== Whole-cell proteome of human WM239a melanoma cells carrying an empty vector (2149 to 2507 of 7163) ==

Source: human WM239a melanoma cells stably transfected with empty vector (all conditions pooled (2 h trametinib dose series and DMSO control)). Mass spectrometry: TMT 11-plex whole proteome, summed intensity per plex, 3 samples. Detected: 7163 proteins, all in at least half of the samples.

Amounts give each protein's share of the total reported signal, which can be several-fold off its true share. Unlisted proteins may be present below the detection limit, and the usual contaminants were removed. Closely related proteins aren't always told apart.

  NKRF (NF-kappa-B-repressing factor)	49 ppm
  SNRPF (Small nuclear ribonucleoprotein F)	49 ppm
  HOOK3 (Protein Hook homolog 3)	49 ppm
  PPM1A (Protein phosphatase 1A)	49 ppm
  C11orf98 (Uncharacterized protein C11orf98)	49 ppm
  ARPC1A (Actin-related protein 2/3 complex subunit 1A)	49 ppm
  NT5DC2 (5'-nucleotidase domain-containing protein 2)	49 ppm
  TOMM34 (Mitochondrial import receptor subunit TOM34)	49 ppm
  FNTA (Protein farnesyltransferase/geranylgeranyltransferase type-1 subunit alpha)	49 ppm
  DNAJC5 (DnaJ homolog subfamily C member 5)	49 ppm
  LRRFIP2 (Leucine-rich repeat flightless-interacting protein 2)	48 ppm
  POLR1C (DNA-directed RNA polymerases I and III subunit RPAC1)	48 ppm
  KIF14 (Kinesin-like protein KIF14)	48 ppm
  ARFGAP1 (ADP-ribosylation factor GTPase-activating protein 1)	48 ppm
  UBE2E3 (Ubiquitin-conjugating enzyme E2 E3)	48 ppm
  NRBP1 (Nuclear receptor-binding protein)	48 ppm
  COPS8 (COP9 signalosome complex subunit 8)	48 ppm
  CPSF3 (Cleavage and polyadenylation specificity factor subunit 3)	48 ppm
  PREPL (Prolyl endopeptidase-like)	48 ppm
  HDHD5 (Haloacid dehalogenase-like hydrolase domain-containing 5)	48 ppm
  PCYT2 (Ethanolamine-phosphate cytidylyltransferase)	48 ppm
  CD47 (Leukocyte surface antigen CD47)	48 ppm
  EXOSC7 (Exosome complex component RRP42)	48 ppm
  RP2 (Protein XRP2)	48 ppm
  KDM1A (Lysine-specific histone demethylase 1A)	48 ppm
  ARL6IP1 (ADP-ribosylation factor-like protein 6-interacting protein 1)	48 ppm
  FHL2 (Four and a half LIM domains protein 2)	48 ppm
  SACS (Sacsin)	48 ppm
  PCYT1A (Choline-phosphate cytidylyltransferase A)	48 ppm
  GBF1 (Golgi-specific brefeldin A-resistance guanine nucleotide exchange factor 1)	48 ppm
  NXF1 (Nuclear RNA export factor 1)	48 ppm
  SEC16A (Protein transport protein Sec16A)	48 ppm
  PPFIA1 (Liprin-alpha-1)	48 ppm
  COX20 (Cytochrome c oxidase assembly protein COX20, mitochondrial)	48 ppm
  PREB (Guanine nucleotide-exchange factor SEC12)	47 ppm
  EIF2B4 (Translation initiation factor eIF2B subunit delta)	47 ppm
  KNTC1 (Kinetochore-associated protein 1)	47 ppm
  EIF4G3 (Eukaryotic translation initiation factor 4 gamma 3)	47 ppm
  PAF1 (RNA polymerase II-associated factor 1 homolog)	47 ppm
  RAB8A (Ras-related protein Rab-8A)	47 ppm
  RAP1A (Ras-related protein Rap-1A)	47 ppm
  MAIP1 (m-AAA protease-interacting protein 1, mitochondrial)	47 ppm
  LANCL2 (LanC-like protein 2)	47 ppm
  PPM1F (Protein phosphatase 1F)	47 ppm
  TP53BP1 (TP53-binding protein 1)	47 ppm
  DNPEP (Aspartyl aminopeptidase)	47 ppm
  GNE (Bifunctional UDP-N-acetylglucosamine 2-epimerase/N-acetylmannosamine kinase)	47 ppm
  EXOC1 (Exocyst complex component 1)	47 ppm
  PLOD2 (Procollagen-lysine,2-oxoglutarate 5-dioxygenase 2)	47 ppm
  UBFD1 (Ubiquitin domain-containing protein UBFD1)	47 ppm
  TACC2 (Transforming acidic coiled-coil-containing protein 2)	47 ppm
  L3HYPDH (Trans-3-hydroxy-L-proline dehydratase)	47 ppm
  HSPA13 (Heat shock 70 kDa protein 13)	47 ppm
  RPL7L1 (Ribosomal protein uL30-like)	47 ppm
  CLNS1A (Methylosome subunit pICln)	47 ppm
  SRBD1 (S1 RNA-binding domain-containing protein 1)	47 ppm
  SEH1L (Nucleoporin SEH1)	47 ppm
  LPXN (Leupaxin)	47 ppm
  SRSF11 (Serine/arginine-rich splicing factor 11)	47 ppm
  RBMS1 (RNA-binding motif, single-stranded-interacting protein 1)	47 ppm
  MAVS (Mitochondrial antiviral-signaling protein)	47 ppm
  TXN2 (Thioredoxin, mitochondrial)	47 ppm
  REPS1 (RalBP1-associated Eps domain-containing protein 1)	47 ppm
  NDUFC2/NDUFC2-KCTD14 (NADH dehydrogenase [ubiquinone] 1 subunit C2)	47 ppm
  KRT18 (Keratin, type I cytoskeletal 18)	47 ppm
  PYCR3 (Pyrroline-5-carboxylate reductase 3)	46 ppm
  FRYL (Protein furry homolog-like)	46 ppm
  ATP2B4 (Plasma membrane calcium-transporting ATPase 4)	46 ppm
  PLXNB3 (Plexin-B3)	46 ppm
  ACSL1 (Long-chain-fatty-acid--CoA ligase 1)	46 ppm
  GATAD2B (Transcriptional repressor p66-beta)	46 ppm
  TRMT6 (tRNA (adenine(58)-N(1))-methyltransferase non-catalytic subunit TRM6)	46 ppm
  RAB18 (Ras-related protein Rab-18)	46 ppm
  UBE2R2 (Ubiquitin-conjugating enzyme E2 R2)	46 ppm
  GK/GK3 (Glycerol kinase)	46 ppm
  SUN1 (SUN domain-containing protein 1)	46 ppm
  ACO1 (Cytoplasmic aconitate hydratase)	46 ppm
  HMGA1 (High mobility group protein HMG-I/HMG-Y)	46 ppm
  ARL2 (ADP-ribosylation factor-like protein 2)	46 ppm
  SSR3 (Translocon-associated protein subunit gamma)	46 ppm
  RETSAT (All-trans-retinol 13,14-reductase)	46 ppm
  AASS (Alpha-aminoadipic semialdehyde synthase, mitochondrial)	46 ppm
  NEDD4L (E3 ubiquitin-protein ligase NEDD4-like)	46 ppm
  IK (Protein Red)	46 ppm
  PIGS (GPI-anchor transamidase component PIGS)	46 ppm
  TSR1 (Pre-rRNA-processing protein TSR1 homolog)	46 ppm
  RRM2 (Ribonucleoside-diphosphate reductase subunit M2)	46 ppm
  SLC12A2 (Solute carrier family 12 member 2)	46 ppm
  USP48 (Ubiquitin carboxyl-terminal hydrolase 48)	46 ppm
  TOMM5 (Mitochondrial import receptor subunit TOM5 homolog)	46 ppm
  DCAF13 (DDB1- and CUL4-associated factor 13)	45 ppm
  PRCP (Lysosomal Pro-X carboxypeptidase)	45 ppm
  ERGIC3 (Endoplasmic reticulum-Golgi intermediate compartment protein 3)	45 ppm
  MAP1S (Microtubule-associated protein 1S)	45 ppm
  BMS1 (Ribosome biogenesis protein BMS1 homolog)	45 ppm
  PGRMC2 (Membrane-associated progesterone receptor component 2)	45 ppm
  FAM136A (Protein FAM136A)	45 ppm
  CUTA (Protein CutA)	45 ppm
  COPG2 (Coatomer subunit gamma-2)	45 ppm
  FAR1 (Fatty acyl-CoA reductase 1)	45 ppm
  RTF1 (RNA polymerase-associated protein RTF1 homolog)	45 ppm
  HSDL2 (Hydroxysteroid dehydrogenase-like protein 2)	45 ppm
  CHERP (Calcium homeostasis endoplasmic reticulum protein)	45 ppm
  PRKAG1 (5'-AMP-activated protein kinase subunit gamma-1)	45 ppm
  GMPPB (Mannose-1-phosphate guanylyltransferase catalytic subunit beta)	45 ppm
  STX12 (Syntaxin-12)	45 ppm
  MRPS34 (Small ribosomal subunit protein mS34)	45 ppm
  CGGBP1 (CGG triplet repeat-binding protein 1)	45 ppm
  RUSF1 (RUS family member 1)	45 ppm
  STXBP5 (Syntaxin-binding protein 5)	45 ppm
  RELA (Transcription factor p65)	45 ppm
  SYNE1 (Nesprin-1)	45 ppm
  GTF2F1 (General transcription factor IIF subunit 1)	45 ppm
  MRPL4 (Large ribosomal subunit protein uL4m)	45 ppm
  FASTKD2 (FAST kinase domain-containing protein 2, mitochondrial)	45 ppm
  NPTN (Neuroplastin)	45 ppm
  CMTR1 (Cap-specific mRNA (nucleoside-2'-O-)-methyltransferase 1)	45 ppm
  MRPL3 (Large ribosomal subunit protein uL3m)	45 ppm
  FAM91A1 (Protein FAM91A1)	45 ppm
  PRPS1 (Ribose-phosphate pyrophosphokinase 1)	45 ppm
  SYNJ2BP (Synaptojanin-2-binding protein)	45 ppm
  UAP1 (UDP-N-acetylhexosamine pyrophosphorylase)	45 ppm
  MPHOSPH10 (U3 small nucleolar ribonucleoprotein protein MPP10)	45 ppm
  HEXIM1 (Protein HEXIM1)	45 ppm
  EPS15 (Epidermal growth factor receptor substrate 15)	45 ppm
  PALM2AKAP2 (PALM2-AKAP2 fusion protein)	44 ppm
  NOB1 (RNA-binding protein NOB1)	44 ppm
  ITM2B (Integral membrane protein 2B)	44 ppm
  CERS2 (Ceramide synthase 2)	44 ppm
  NDUFA12 (NADH dehydrogenase [ubiquinone] 1 alpha subcomplex subunit 12)	44 ppm
  RPRD1B (Regulation of nuclear pre-mRNA domain-containing protein 1B)	44 ppm
  MSRA (Mitochondrial peptide methionine sulfoxide reductase)	44 ppm
  GTF3C1 (General transcription factor 3C polypeptide 1)	44 ppm
  EMC7 (Endoplasmic reticulum membrane protein complex subunit 7)	44 ppm
  MRPL19 (Large ribosomal subunit protein bL19m)	44 ppm
  SIN3A (Paired amphipathic helix protein Sin3a)	44 ppm
  SAAL1 (Protein SAAL1)	44 ppm
  LYPLAL1 (Lysophospholipase-like protein 1)	44 ppm
  IRF2BPL (Probable E3 ubiquitin-protein ligase IRF2BPL)	44 ppm
  SUMO1 (Small ubiquitin-related modifier 1)	44 ppm
  PPIE (Peptidyl-prolyl cis-trans isomerase E)	44 ppm
  NT5C3A (Cytosolic 5'-nucleotidase 3A)	44 ppm
  MOB1A/MOB1B (MOB kinase activator 1A)	44 ppm
  SMARCB1 (SWI/SNF-related matrix-associated actin-dependent regulator of chromatin subfamily B member 1)	44 ppm
  TTLL12 (Tubulin--tyrosine ligase-like protein 12)	44 ppm
  PSD3 (PH and SEC7 domain-containing protein 3)	44 ppm
  GMDS (GDP-mannose 4,6 dehydratase)	44 ppm
  SLC16A1 (Monocarboxylate transporter 1)	44 ppm
  TOLLIP (Toll-interacting protein)	44 ppm
  TUBG1 (Tubulin gamma-1 chain)	44 ppm
  MAN1A2 (Mannosyl-oligosaccharide 1,2-alpha-mannosidase IB)	44 ppm
  HDGFL2 (Hepatoma-derived growth factor-related protein 2)	44 ppm
  VAMP3 (Vesicle-associated membrane protein 3)	44 ppm
  EXOC3 (Exocyst complex component 3)	44 ppm
  RFC3 (Replication factor C subunit 3)	44 ppm
  OSTF1 (Osteoclast-stimulating factor 1)	44 ppm
  MTOR (Serine/threonine-protein kinase mTOR)	43 ppm
  ARHGAP4 (Rho GTPase-activating protein 4)	43 ppm
  LUZP1 (Leucine zipper protein 1)	43 ppm
  ETHE1 (Persulfide dioxygenase ETHE1, mitochondrial)	43 ppm
  CPPED1 (Serine/threonine-protein phosphatase CPPED1)	43 ppm
  WLS (Protein wntless homolog)	43 ppm
  PDCL3 (Phosducin-like protein 3)	43 ppm
  FAM114A1 (Protein NOXP20)	43 ppm
  ARMCX3 (Armadillo repeat-containing X-linked protein 3)	43 ppm
  BRK1 (Protein BRICK1)	43 ppm
  CCDC86 (Coiled-coil domain-containing protein 86)	43 ppm
  PTK2 (Focal adhesion kinase 1)	43 ppm
  LZIC (Protein LZIC)	43 ppm
  AIFM2 (Ferroptosis suppressor protein 1)	43 ppm
  GPD1L (Glycerol-3-phosphate dehydrogenase 1-like protein)	43 ppm
  LNPK (Endoplasmic reticulum junction formation protein lunapark)	43 ppm
  UROD (Uroporphyrinogen decarboxylase)	43 ppm
  STAT2 (Signal transducer and activator of transcription 2)	43 ppm
  GATAD2A (Transcriptional repressor p66-alpha)	43 ppm
  ZC3H13 (Zinc finger CCCH domain-containing protein 13)	43 ppm
  FLOT2 (Flotillin-2)	43 ppm
  RPF2 (Ribosome production factor 2 homolog)	43 ppm
  LSM6 (U6 snRNA-associated Sm-like protein LSm6)	43 ppm
  MRPL48 (Large ribosomal subunit protein mL48)	43 ppm
  RER1 (Protein RER1)	43 ppm
  FOXK1 (Forkhead box protein K1)	42 ppm
  RPA2 (Replication protein A 32 kDa subunit)	42 ppm
  MRPL13 (Large ribosomal subunit protein uL13m)	42 ppm
  WDR75 (WD repeat-containing protein 75)	42 ppm
  CLASP1 (CLIP-associating protein 1)	42 ppm
  GOLPH3 (Golgi phosphoprotein 3)	42 ppm
  NUP43 (Nucleoporin Nup43)	42 ppm
  SOX9 (Transcription factor SOX-9)	42 ppm
  DNAAF5 (Dynein axonemal assembly factor 5)	42 ppm
  PLRG1 (Pleiotropic regulator 1)	42 ppm
  BRD4 (Bromodomain-containing protein 4)	42 ppm
  CELF1 (CUGBP Elav-like family member 1)	42 ppm
  H1-0 (Histone H1.0)	42 ppm
  PPP2R5E (Serine/threonine-protein phosphatase 2A 56 kDa regulatory subunit epsilon isoform)	42 ppm
  DHX16 (Pre-mRNA-splicing factor ATP-dependent RNA helicase DHX16)	42 ppm
  NSA2 (Ribosome biogenesis protein NSA2 homolog)	42 ppm
  LSM3 (U6 snRNA-associated Sm-like protein LSm3)	42 ppm
  TCAF1 (TRPM8 channel-associated factor 1)	42 ppm
  THYN1 (Thymocyte nuclear protein 1)	42 ppm
  MRPL38 (Large ribosomal subunit protein mL38)	42 ppm
  PHF6 (PHD finger protein 6)	42 ppm
  TRRAP (Transformation/transcription domain-associated protein)	42 ppm
  BOD1L1 (Biorientation of chromosomes in cell division protein 1-like 1)	42 ppm
  PYCR1 (Pyrroline-5-carboxylate reductase 1, mitochondrial)	42 ppm
  ENY2 (Transcription and mRNA export factor ENY2)	42 ppm
  PPP4R2 (Serine/threonine-protein phosphatase 4 regulatory subunit 2)	42 ppm
  STAMBP (STAM-binding protein)	42 ppm
  MRPS2 (Small ribosomal subunit protein uS2m)	41 ppm
  PXDN (Peroxidasin homolog)	41 ppm
  CFAP100 (Cilia- and flagella-associated protein 100)	41 ppm, detected in 2 of 3
  GCLC (Glutamate--cysteine ligase catalytic subunit)	41 ppm
  MRPS26 (Small ribosomal subunit protein mS26)	41 ppm
  ERAP1 (Endoplasmic reticulum aminopeptidase 1)	41 ppm
  SLC2A3/SLC2A14 (Solute carrier family 2, facilitated glucose transporter member 3)	41 ppm
  RBM6 (RNA-binding protein 6)	41 ppm
  DNAJC9 (DnaJ homolog subfamily C member 9)	41 ppm
  AGFG1 (Arf-GAP domain and FG repeat-containing protein 1)	41 ppm
  RAP2B (Ras-related protein Rap-2b)	41 ppm
  MAN1B1 (Endoplasmic reticulum mannosyl-oligosaccharide 1,2-alpha-mannosidase)	41 ppm
  NFKB1 (Nuclear factor NF-kappa-B p105 subunit)	41 ppm
  GFUS (GDP-L-fucose synthase)	41 ppm
  POLE3 (DNA polymerase epsilon subunit 3)	41 ppm
  TIMM10 (Mitochondrial import inner membrane translocase subunit Tim10)	41 ppm
  PEX14 (Peroxisomal membrane protein PEX14)	41 ppm
  CMSS1 (Protein CMSS1)	41 ppm
  RTN3 (Reticulon-3)	41 ppm
  AAK1 (AP2-associated protein kinase 1)	41 ppm
  PPT2 (Lysosomal thioesterase PPT2)	41 ppm
  ATP5MK (ATP synthase F(0) complex subunit k, mitochondrial)	41 ppm
  RBM15 (RNA-binding protein 15)	41 ppm
  APPL1 (DCC-interacting protein 13-alpha)	41 ppm
  GOLGA5 (Golgin subfamily A member 5)	41 ppm
  ACAP2 (Arf-GAP with coiled-coil, ANK repeat and PH domain-containing protein 2)	41 ppm
  DYNLL2 (Dynein light chain 2, cytoplasmic)	41 ppm
  LSM12 (Protein LSM12)	41 ppm
  LRP1 (Prolow-density lipoprotein receptor-related protein 1)	41 ppm
  CTTNBP2NL (CTTNBP2 N-terminal-like protein)	40 ppm
  BCL2L13 (Bcl-2-like protein 13)	40 ppm
  GPR108 (Protein GPR108)	40 ppm
  COPS7A (COP9 signalosome complex subunit 7a)	40 ppm
  GEMIN4 (Gem-associated protein 4)	40 ppm
  PUM3 (Pumilio homolog 3)	40 ppm
  UBR5 (E3 ubiquitin-protein ligase UBR5)	40 ppm
  TGOLN2 (Trans-Golgi network integral membrane protein 2)	40 ppm
  GRWD1 (Glutamate-rich WD repeat-containing protein 1)	40 ppm
  GNAQ (Guanine nucleotide-binding protein G(q) subunit alpha)	40 ppm
  PTAR1 (Protein prenyltransferase alpha subunit repeat-containing protein 1)	40 ppm
  UBXN4 (UBX domain-containing protein 4)	40 ppm
  ATP6V0C (V-type proton ATPase 16 kDa proteolipid subunit c)	40 ppm
  NENF (Neudesin)	40 ppm
  DCTPP1 (dCTP pyrophosphatase 1)	40 ppm
  PUS1 (Pseudouridylate synthase 1 homolog)	40 ppm
  CDC42BPB (Serine/threonine-protein kinase MRCK beta)	40 ppm
  RAB4A (Ras-related protein Rab-4A)	40 ppm
  UBE2V2 (Ubiquitin-conjugating enzyme E2 variant 2)	40 ppm
  SDF4 (45 kDa calcium-binding protein)	40 ppm
  UCK2 (Uridine-cytidine kinase 2)	40 ppm
  UBE2Z (Ubiquitin-conjugating enzyme E2 Z)	40 ppm
  NDUFS8 (NADH dehydrogenase [ubiquinone] iron-sulfur protein 8, mitochondrial)	40 ppm
  GAA (Lysosomal alpha-glucosidase)	40 ppm
  SPATS2L (SPATS2-like protein)	40 ppm
  FXR2 (RNA-binding protein FXR2)	40 ppm
  PDP1 ([Pyruvate dehydrogenase [acetyl-transferring]]-phosphatase 1, mitochondrial)	40 ppm
  TNIK (TRAF2 and NCK-interacting protein kinase)	40 ppm
  TBC1D13 (TBC1 domain family member 13)	40 ppm
  RTN1 (Reticulon-1)	40 ppm
  WDR33 (pre-mRNA 3' end processing protein WDR33)	40 ppm
  MRRF (Ribosome-recycling factor, mitochondrial)	40 ppm
  PPP1R7 (Protein phosphatase 1 regulatory subunit 7)	40 ppm
  UQCR10 (Cytochrome b-c1 complex subunit 9)	39 ppm
  LAMTOR5 (Ragulator complex protein LAMTOR5)	39 ppm
  MAPRE3 (Microtubule-associated protein RP/EB family member 3)	39 ppm
  MAPK14 (Mitogen-activated protein kinase 14)	39 ppm
  IFIT1 (Antiviral innate immune response effector IFIT1)	39 ppm
  NUP85 (Nuclear pore complex protein Nup85)	39 ppm
  RCL1 (RNA 3'-terminal phosphate cyclase-like protein)	39 ppm
  XRCC1 (DNA repair protein XRCC1)	39 ppm
  CHML (Rab proteins geranylgeranyltransferase component A 2)	39 ppm
  FYCO1 (FYVE and coiled-coil domain-containing protein 1)	39 ppm
  UTP6 (U3 small nucleolar RNA-associated protein 6 homolog)	39 ppm
  LRRC57 (Leucine-rich repeat-containing protein 57)	39 ppm
  CTSZ (Cathepsin Z)	39 ppm
  PGP (Glycerol-3-phosphate phosphatase)	39 ppm
  CPS1 (Carbamoyl-phosphate synthase [ammonia], mitochondrial)	39 ppm
  NAA25 (N-alpha-acetyltransferase 25, NatB auxiliary subunit)	39 ppm
  SNX9 (Sorting nexin-9)	39 ppm
  LRRC40 (Leucine-rich repeat-containing protein 40)	39 ppm
  STAT5A (Signal transducer and activator of transcription 5A)	39 ppm
  SLC27A4 (Long-chain fatty acid transport protein 4)	39 ppm
  PPIL4 (Peptidyl-prolyl cis-trans isomerase-like 4)	39 ppm
  CCN1 (CCN family member 1)	39 ppm
  PRKAA1 (5'-AMP-activated protein kinase catalytic subunit alpha-1)	39 ppm
  CHMP7 (Charged multivesicular body protein 7)	39 ppm
  FDX1 (Adrenodoxin, mitochondrial)	39 ppm
  ITSN2 (Intersectin-2)	39 ppm
  HARS2 (Histidine--tRNA ligase, mitochondrial)	39 ppm
  TRIOBP (TRIO and F-actin-binding protein)	39 ppm
  CD2BP2 (CD2 antigen cytoplasmic tail-binding protein 2)	39 ppm
  ARFGAP2 (ADP-ribosylation factor GTPase-activating protein 2)	39 ppm
  GIT1 (ARF GTPase-activating protein GIT1)	39 ppm
  GNL1 (Guanine nucleotide-binding protein-like 1)	38 ppm
  ATP6AP2 (Renin receptor)	38 ppm
  IQGAP2 (Ras GTPase-activating-like protein IQGAP2)	38 ppm
  MTIF2 (Translation initiation factor IF-2, mitochondrial)	38 ppm
  NDUFB4 (NADH dehydrogenase [ubiquinone] 1 beta subcomplex subunit 4)	38 ppm
  MPST (3-mercaptopyruvate sulfurtransferase)	38 ppm
  ASL (Argininosuccinate lyase)	38 ppm
  PIGT (GPI-anchor transamidase component PIGT)	38 ppm
  PRPF3 (U4/U6 small nuclear ribonucleoprotein Prp3)	38 ppm
  NOL7 (U3 small nucleolar RNA-associated protein NOL7)	38 ppm
  EMC2 (ER membrane protein complex subunit 2)	38 ppm
  CORO7 (Coronin-7)	38 ppm
  KDM3B (Lysine-specific demethylase 3B)	38 ppm
  MRPL24 (Large ribosomal subunit protein uL24m)	38 ppm
  UFD1 (Ubiquitin recognition factor in ER-associated degradation protein 1)	38 ppm
  OSBPL9 (Oxysterol-binding protein-related protein 9)	38 ppm
  OTUD7B (OTU domain-containing protein 7B)	38 ppm
  VAMP7 (Vesicle-associated membrane protein 7)	38 ppm
  WDHD1 (WD repeat and HMG-box DNA-binding protein 1)	38 ppm
  PIK3R4 (Phosphoinositide 3-kinase regulatory subunit 4)	38 ppm
  NIPA2 (Magnesium transporter NIPA2)	38 ppm, detected in 2 of 3
  PURB (Transcriptional regulator protein Pur-beta)	38 ppm
  ZC3HAV1L (Zinc finger CCCH-type antiviral protein 1-like)	38 ppm
  PPP3CA (Protein phosphatase 3 catalytic subunit alpha)	38 ppm
  VPS26B (Vacuolar protein sorting-associated protein 26B)	38 ppm
  STRN (Striatin)	38 ppm
  DDX56 (Probable ATP-dependent RNA helicase DDX56)	38 ppm
  TRIP6 (Thyroid receptor-interacting protein 6)	38 ppm
  PCID2 (PCI domain-containing protein 2)	38 ppm
  MEMO1 (Protein MEMO1)	38 ppm
  TRAPPC3 (Trafficking protein particle complex subunit 3)	38 ppm
  RFC1 (Replication factor C subunit 1)	38 ppm
  SPG21 (Maspardin)	38 ppm
  PLEKHO2 (Pleckstrin homology domain-containing family O member 2)	38 ppm
  RBM22 (Pre-mRNA-splicing factor RBM22)	38 ppm
  ARAP1 (Arf-GAP with Rho-GAP domain, ANK repeat and PH domain-containing protein 1)	38 ppm
  KPNA3 (Importin subunit alpha-4)	38 ppm
  CARM1 (Histone-arginine methyltransferase CARM1)	37 ppm
  RAB38 (Ras-related protein Rab-38)	37 ppm
  DTD1 (D-aminoacyl-tRNA deacylase 1)	37 ppm
  ABCD1 (ATP-binding cassette sub-family D member 1)	37 ppm
  TEX10 (Testis-expressed protein 10)	37 ppm
  ABI2 (Abl interactor 2)	37 ppm
  DNAJB6 (DnaJ homolog subfamily B member 6)	37 ppm
  C1QTNF3 (Complement C1q tumor necrosis factor-related protein 3)	37 ppm
  TARS2 (Threonine--tRNA ligase, mitochondrial)	37 ppm
  MOB4 (MOB-like protein phocein)	37 ppm
  GIPC1 (PDZ domain-containing protein GIPC1)	37 ppm
  CCDC50 (Coiled-coil domain-containing protein 50)	37 ppm
  CFAP20 (Cilia- and flagella-associated protein 20)	37 ppm
  PXN (Paxillin)	37 ppm
  B2M (Beta-2-microglobulin)	37 ppm
  INPPL1 (Phosphatidylinositol 3,4,5-trisphosphate 5-phosphatase 2)	37 ppm
  USP47 (Ubiquitin carboxyl-terminal hydrolase 47)	37 ppm
  MRPL44 (Large ribosomal subunit protein mL44)	37 ppm
  PPP6R1 (Serine/threonine-protein phosphatase 6 regulatory subunit 1)	37 ppm
  PPIP5K2 (Inositol hexakisphosphate and diphosphoinositol-pentakisphosphate kinase 2)	37 ppm
  HYPK (Huntingtin-interacting protein K)	37 ppm